ATP5IF1 ATPase inhibitor, mitochondrial in Homo sapiens (entries 1 to 250 of 752)

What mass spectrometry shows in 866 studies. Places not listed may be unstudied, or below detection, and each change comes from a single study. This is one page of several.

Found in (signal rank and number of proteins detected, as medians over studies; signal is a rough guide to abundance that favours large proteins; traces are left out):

• induced hepatocytes: no. 40 of 5900 (1 study)
• PEO1 cells: no. 43 of 6300 (1 study)
• perirhinal cortex: no. 70 of 4900 (1 study)
• CHME3 cells: no. 82 of 3800 (1 study)
• interventricular septum: no. 110 of 5400 (1 study)
• entorhinal cortex: no. 100 of 4800 (1 study)
• CA1 region of hippocampus: no. 120 of 5300 (1 study)
• OV231 cells: no. 150 of 7200 (1 study)
• neurons: no. 170 of 5800 (1 study)
• colon goblet cells: no. 210 of 6800 (1 study)
• double-positive cells: no. 200 of 5800 (1 study)
• glioblastoma primary cells: no. 150 of 3200 (1 study)
• nasal epithelium ALI culture (Homo sapiens with Severe acute respiratory syndrome coronavirus 2): no. 180 of 4300 (1 study)
• 293T cells (Homo sapiens with Severe acute respiratory syndrome coronavirus 2): no. 250 of 7600 (1 study)
• transplanted colon organoids: no. 200 of 4700 (1 study)
• nasal epithelium ALI culture: no. 200 of 4300 (1 study)
• right atrium: no. 220 of 5200 (2 studies, 210 to 230)
• thymus: no. 170 of 3100 (1 study)
• 293T cells: no. 280 of 7600 (1 study)
• mobilized peripheral blood CD34+ cells: no. 300 of 8300 (1 study)
• BxPC-3 cells: no. 190 of 3400 (2 studies)
• imBMEP-A cells: no. 200 of 3500 (1 study)
• SiHa cells (Homo sapiens with Human papillomavirus type 16): no. 210 of 3900 (1 study)
• leukemic stem/progenitor cells: no. 300 of 7800 (1 study)
• 2-cell embryo: no. 270 of 6100 (1 study)
• left atrium: no. 250 of 5300 (1 study)
• dorsolateral prefrontal cortex: no. 200 of 2800 (1 study)
• DAOY cells: no. 320 of 7000 (1 study)
• blastocyst: no. 290 of 5800 (1 study)
• patient-derived glioblastoma cells: no. 260 of 4100 (1 study)
• metastatic tumor: no. 200 of 2100 (1 study)
• prostate tumor xenograft: no. 180 of 1500 (1 study)
• germinal vesicle oocytes: no. 370 of 6000 (1 study)
• RD cells: no. 350 of 5100 (1 study)
• OV81.2 cells: no. 420 of 7200 (1 study)
• RH36 cells: no. 340 of 4300 (1 study)
• hippocampus: no. 340 of 4100 (4 studies, 120 to 910)
• HMy2.C1R cells: no. 460 of 7700 (1 study)
• U1 cells (Homo sapiens with Human immunodeficiency virus 1): no. 420 of 6400 (1 study)
• cardiac organoids: no. 380 of 5000 (2 studies, 230 to 530)
• HEL cells: no. 400 of 5500 (1 study)
• astrocytes (Homo sapiens with Severe acute respiratory syndrome coronavirus 2): no. 400 of 5600 (1 study)
• iPSC-derived midbrain dopaminergic neurons: no. 450 of 6800 (2 studies, 250 to 650)
• Ishikawa cells: no. 410 of 5400 (2 studies, 240 to 580)
• SEM cells: no. 510 of 8100 (1 study)
• myocardium: no. 310 of 2800 (1 study)
• T-ALL cells: no. 400 of 4800 (2 studies, 380 to 420)
• hematopoietic stem cells: no. 350 of 3500 (1 study)
• kidney tubules: no. 430 of 5000 (1 study)
• left ventricle: no. 430 of 5000 (5 studies, 160 to 2600)
• colon: no. 420 of 4600 (4 studies, 99 to 3300)
• prostate cancer cells: no. 570 of 8400 (2 studies, 510 to 620)
• differentiated neural progenitor cells: no. 480 of 5900 (1 study)
• N/TERT-1 keratinocytes: no. 530 of 6900 (1 study)
• skeletal muscle fibers: no. 300 of 2200 (3 studies, 270 to 520)
• alveolar type 2 epithelial cells: no. 330 of 2600 (1 study)
• right ventricle myocardium: no. 340 of 2600 (1 study)
• telencephalic organoids: no. 520 of 5900 (1 study)
• CD34+ hematopoietic stem/progenitor cells: no. 570 of 7000 (1 study)
• SU-DIPGXIII cells: no. 350 of 2600 (1 study)
• RMG-1 cells: no. 350 of 2500 (1 study)
• chorionic villus: no. 180 of 680 (1 study)
• T-REx-293 cells: no. 670 of 8900 (1 study)
• astrocytes (Homo sapiens with Human immunodeficiency virus 1 with Severe acute respiratory syndrome coronavirus 2): no. 540 of 5600 (1 study)
• H9 embryonic stem cells: no. 490 of 4600 (1 study)
• liver spheroids: no. 450 of 3700 (2 studies, 310 to 590)
• HMEC-1 cells: no. 440 of 3300 (1 study)
• Merkel cell carcinoma xenograft tumor (Homo sapiens with Mus musculus): no. 800 of 11000 (1 study)
• QBI-293 cells: no. 650 of 7000 (1 study)
• granulosa cells: no. 440 of 3100 (2 studies, 300 to 580)
• skin-derived mast cells: no. 510 of 4100 (1 study)
• 22Rv1 cells: no. 520 of 4300 (6 studies, 170 to 1400)
• gastric cancer cell lines: no. 690 of 7500 (1 study)
• LS174T cells: no. 620 of 6000 (1 study)
• KCNR cells: no. 750 of 8700 (1 study)
• HepaRG cells: no. 380 of 2200 (3 studies, 330 to 1400)
• intestinal organoid monolayers (Homo sapiens with microbial community): no. 640 of 6300 (1 study)
• left ventricle myocardium: no. 430 of 2700 (2 studies, 38 to 820)
• pancreatic neuroendocrine neoplasm: no. 700 of 7000 (1 study)
• bone marrow plasma cells: no. 590 of 4900 (2 studies, 320 to 870)
• OCI cells: no. 450 of 2900 (1 study)
• neural retina: no. 250 of 810 (1 study)
• adrenal gland: no. 690 of 6300 (1 study)
• ascending colon: no. 420 of 2300 (1 study)
• keratinocytes: no. 570 of 4100 (6 studies, 230 to 2500)
• choroid plexus organoids: no. 720 of 6300 (1 study)
• OVCAR-3 cells: no. 630 of 4700 (2 studies, 360 to 900)
• muscle-tendon tissue: no. 500 of 3000 (1 study)
• A431 cells: no. 830 of 7900 (3 studies, 700 to 1400)
• umbilical cord blood: no. 440 of 2200 (1 study)
• Huh7 cells (Homo sapiens with MERS coronavirus): no. 780 of 6900 (1 study)
• pericytes (Homo sapiens with Severe acute respiratory syndrome coronavirus 2): no. 760 of 6500 (1 study)
• cerebral cortex: no. 700 of 5500 (5 studies, 250 to 2400)
• C3A cells: no. 560 of 3400 (1 study)
• low-grade serous ovarian carcinoma cell lines: no. 710 of 5500 (1 study)
• HSC-6 cells: no. 550 of 3200 (1 study)
• valve interstitial cells: no. 860 of 7600 (1 study)
• Flp-In 293 cells: no. 860 of 7700 (1 study)
• rectal cancer: no. 630 of 4000 (1 study)
• astrocytes: no. 740 of 5600 (1 study)
• midbrain organoids: no. 790 of 6300 (1 study)
• SCC-25 cells: no. 580 of 3300 (1 study)
• MM.1S cells: no. 760 of 5600 (6 studies, 370 to 2000)
• MM6 cells: no. 780 of 5900 (1 study)
• air-liquid interface bronchial epithelial cultures (Homo sapiens with Rhinovirus C): no. 440 of 1900 (1 study)
• colon organoids: no. 720 of 4800 (2 studies, 360 to 1100)
• Ramos cells: no. 840 of 6600 (3 studies, 280 to 1700)
• glioblastoma cells: no. 900 of 7200 (3 studies, 400 to 5000)
• limbal epithelial stem cells: no. 680 of 4100 (1 study)
• pancreatic stellate cells: no. 340 of 1000 (1 study)
• cortex-derived Silk-Ovarioids: no. 260 of 580 (1 study)
• pericytes (Homo sapiens with Human immunodeficiency virus 1 with Severe acute respiratory syndrome coronavirus 2): no. 880 of 6500 (1 study)
• proximal tubular epithelial cells: no. 880 of 6400 (1 study)
• U-937 cells: no. 780 of 4900 (7 studies, 100 to 2000)
• SGBS preadipocytes: no. 570 of 2600 (1 study)
• iPSC-derived cardiac cells: no. 930 of 6800 (1 study)
• sperm: no. 750 of 4500 (6 studies, 100 to 1900)
• Mast97 cells: no. 1100 of 8700 (1 study)
• AsPC-1 cells: no. 930 of 6700 (1 study)
• iPSC-derived neuronal cells: no. 990 of 7600 (1 study)
• soleus muscle: no. 780 of 4700 (2 studies, 710 to 860)
• OMM2.5 cells: no. 660 of 3400 (1 study)
• HEK293 cells: no. 910 of 6200 (30 studies, middle half 350 to 1700)
• PANC-1 and stellate cell co-culture: no. 540 of 2200 (1 study)
• white matter: no. 650 of 3100 (4 studies, 520 to 1600)
• mesenchymal stem cells: no. 980 of 6900 (2 studies, 910 to 1000)
• colorectal adenoma: no. 940 of 6300 (2 studies, 450 to 1400)
• T cells: no. 750 of 4000 (3 studies, 260 to 1600)
• lung airway cells: no. 460 of 1500 (1 study)
• proximal colon: no. 470 of 1600 (1 study)
• lymphoma cell lines: no. 1100 of 9100 (1 study)
• MAST109 cells: no. 1100 of 8700 (1 study)
• terminal ileum: no. 470 of 1500 (1 study)
• buccal epithelial cells: no. 250 of 440 (1 study)
• NCI-H2030 cells: no. 950 of 6200 (1 study)
• SW620 cells: no. 1000 of 6800 (3 studies, 650 to 3400)
• heart left ventricle: no. 680 of 3100 (3 studies, 340 to 1400)
• UT-7 cells: no. 940 of 5900 (1 study)
• OKF6/TERT1 cells: no. 790 of 4100 (1 study)
• Huh7 cells (Homo sapiens with SARS coronavirus): no. 1000 of 6500 (1 study)
• motor cortex: no. 690 of 3000 (1 study)
• distal colon: no. 500 of 1600 (1 study)
• MCF7 and T47D cells: no. 1100 of 7400 (1 study)
• HFFF2 cells (Homo sapiens with Human betaherpesvirus 5): no. 1100 of 6800 (1 study)
• AMO-1 cells: no. 660 of 2600 (1 study)
• SK-N-SH cells: no. 740 of 3300 (1 study)
• LNCaP cells: no. 620 of 2300 (3 studies, 560 to 1400)
• pancreatic tumor: no. 1200 of 8200 (2 studies, 280 to 2100)
• prefrontal cortex: no. 930 of 5100 (2 studies, 910 to 960)
• pancreatic ductal adenocarcinoma xenograft (Homo sapiens with Mus musculus): no. 700 of 2800 (1 study)
• BE(2)-C cells: no. 970 of 5400 (2 studies, 930 to 1000)
• MD55A3 cells: no. 1200 of 7700 (1 study)
• PC-3 cells: no. 1200 of 7500 (3 studies, 310 to 3100)
• K562 cells: no. 1000 of 6100 (19 studies, middle half 770 to 1900)
• pancreatic β-like cell spheroids: no. 650 of 2400 (1 study)
• prostate: no. 920 of 4700 (2 studies, 270 to 1600)
• Huh7 cells (Homo sapiens with Severe acute respiratory syndrome coronavirus 2): no. 1000 of 5900 (2 studies, 290 to 1800)
• KGN cells: no. 860 of 4100 (3 studies, 360 to 1100)
• HEK293T cells: no. 1000 of 5600 (23 studies, middle half 630 to 2400)
• small airway: no. 700 of 2600 (1 study)
• iPSC-derived neurons: no. 1100 of 6600 (3 studies, 270 to 4200)
• BT-549 cells: no. 1100 of 7000 (3 studies, 1100 to 1500)
• A2780 cells: no. 1200 of 7600 (2 studies, 850 to 1500)
• MOLT-4 cells: no. 1000 of 5600 (2 studies, 800 to 1300)
• pluripotent stem cell-derived neurons: no. 880 of 4100 (1 study)
• ovarian tumor: no. 1300 of 8100 (2 studies, 1200 to 1300)
• stem cell-derived cerebral organoids: no. 1000 of 5600 (1 study)
• dermal fibroblasts: no. 980 of 4900 (4 studies, 470 to 2400)
• heart: no. 740 of 2800 (3 studies, 240 to 1100)
• hepatocytes: no. 870 of 3800 (6 studies, 220 to 1800)
• lung: no. 1300 of 8800 (3 studies, 430 to 1900)
• SH-SY5Y cells: no. 1200 of 7500 (13 studies, middle half 1000 to 2000)
• head and neck squamous cell carcinoma tumor: no. 1400 of 9200 (1 study)
• luminal progenitor cells: no. 1100 of 5800 (1 study)
• honeycomb cyst airway: no. 850 of 3500 (1 study)
• medulla-derived Silk-Ovarioids: no. 340 of 580 (1 study)
• pericytes: no. 1200 of 6500 (1 study)
• thyroid gland: no. 750 of 2700 (2 studies, 580 to 910)
• KM12L4a cells: no. 1100 of 5600 (1 study)
• microglia: no. 1200 of 7200 (1 study)
• HSMM-C3 cells: no. 930 of 4100 (1 study)
• peripheral blood mononuclear cells: no. 1100 of 6100 (2 studies, 740 to 1500)
• epithelial cells: no. 780 of 2900 (1 study)
• HFFF2 cells: no. 1200 of 6700 (1 study)
• iPSC-derived retinal pigment epithelium: no. 1300 of 7600 (1 study)
• colorectal tumor: no. 940 of 4000 (3 studies, 340 to 2100)
• B-ALL cells: no. 630 of 1800 (1 study)
• bronchial epithelial cells (Homo sapiens with Severe acute respiratory syndrome-related coronavirus): no. 1100 of 5400 (1 study)
• OMM2.3 cells: no. 850 of 3300 (1 study)
• skin tumor: no. 1200 of 6500 (1 study)
• mammary xenograft tumor (Homo sapiens with Mus musculus): no. 1300 of 8100 (1 study)
• hESC-derived organoids: no. 1300 of 7200 (1 study)
• hepatocyte spheroids: no. 900 of 3700 (1 study)
• cultured adipocytes: no. 1200 of 6000 (1 study)
• SK-N-SH cells (Homo sapiens with West Nile virus): no. 850 of 3200 (1 study)
• A549 cells (Homo sapiens with Influenza A virus): no. 1200 of 6600 (2 studies, 750 to 1700)
• HFFF-TERT fibroblasts (Homo sapiens with human cytomegalovirus): no. 1300 of 7300 (1 study)
• intestine: no. 740 of 2400 (2 studies, 190 to 1300)
• MEG-01 cells: no. 1300 of 7300 (2 studies, 930 to 1700)
• iPSC-derived macrophages: no. 1000 of 4500 (4 studies, 510 to 2600)
• MDA-MB-436 cells: no. 620 of 1600 (1 study)
• LNCaP AI cells: no. 1300 of 6700 (1 study)
• embryonic stem cells: no. 1300 of 7200 (5 studies, 840 to 2900)
• uterine fluid: no. 770 of 2400 (1 study)
• Mono-Mac-6 cells: no. 1200 of 6000 (1 study)
• iPSC-derived myoblasts: no. 1200 of 5700 (1 study)
• Kasumi-1 cells: no. 1100 of 5000 (2 studies)
• myoblasts (Homo sapiens with Zika virus): no. 910 of 3300 (1 study)
• WM239A cells: no. 1400 of 7200 (1 study)
• kidney organoids: no. 950 of 3500 (1 study)
• NBL-S cells: no. 1000 of 3900 (1 study)
• pancreatic islets: no. 1100 of 4700 (3 studies, 330 to 1500)
• craniopharyngioma: no. 1200 of 5300 (1 study)
• KG-1a cells: no. 1300 of 6000 (1 study)
• kidney: no. 910 of 3100 (6 studies, 780 to 1400)
• N/TERT keratinocytes: no. 1100 of 4700 (1 study)
• Jurkat cells: no. 1300 of 6000 (12 studies, middle half 1000 to 1900)
• placental villi: no. 940 of 3200 (1 study)
• placental villi (Homo sapiens with Zika virus): no. 940 of 3200 (1 study)
• NLF cells: no. 990 of 3600 (1 study)
• SK-MEL-239 cells: no. 1100 of 4700 (1 study)
• frontal cortex: no. 960 of 3300 (5 studies, 190 to 1800)
• THP-1 cells (Homo sapiens with Semliki Forest virus): no. 1200 of 4900 (1 study)
• skeletal muscle: no. 760 of 2000 (8 studies, middle half 560 to 970)
• SKM-1 cells: no. 1300 of 6000 (1 study)
• EBC-1 cells: no. 1200 of 5000 (2 studies, 510 to 1900)
• HPAF-II cells: no. 870 of 2700 (3 studies, 780 to 1400)
• Hs 578T cells: no. 1300 of 5800 (1 study)
• CD8+ T cell clones: no. 900 of 2800 (1 study)
• HAP1 cells: no. 1400 of 7100 (9 studies, middle half 1300 to 1800)
• coronary artery smooth muscle cells: no. 1100 of 4000 (1 study)
• ovarian carcinoma: no. 1100 of 4400 (1 study)
• KG-1 cells: no. 1300 of 6000 (1 study)
• RPMI 8226 cells: no. 960 of 3200 (2 studies, 710 to 1200)
• jejunal enterocytes: no. 1300 of 6200 (1 study)
• OCI-AML3 cells: no. 1200 of 5100 (2 studies, 540 to 1900)
• bronchial epithelial cells (Homo sapiens with Severe acute respiratory syndrome coronavirus 2): no. 1300 of 5400 (1 study)
• medulloblastoma tumor: no. 1600 of 8300 (1 study)
• colorectal cancer organoids: no. 1400 of 6200 (3 studies, 1200 to 1400)
• PSN1 cells: no. 1600 of 8900 (1 study)
• platelets: no. 1000 of 3500 (4 studies, 870 to 2300)
• tumor: no. 1400 of 6200 (1 study)
• PL-21 cells: no. 1300 of 5700 (1 study)
• pancreas: no. 1300 of 5400 (2 studies, 240 to 2300)
• stratum corneum: no. 1000 of 3500 (1 study)
• Capan-2 cells: no. 1100 of 3700 (2 studies, 860 to 1300)
• Calu-3 cells: no. 1500 of 7400 (2 studies, 300 to 2700)
• metastatic pancreatic ductal adenocarcinoma tumor: no. 1500 of 7000 (1 study)
• Calu-3 cells (Homo sapiens with Severe acute respiratory syndrome coronavirus 2): no. 1500 of 7400 (2 studies, 450 to 2600)
• PLB-985 cells: no. 1400 of 5900 (1 study)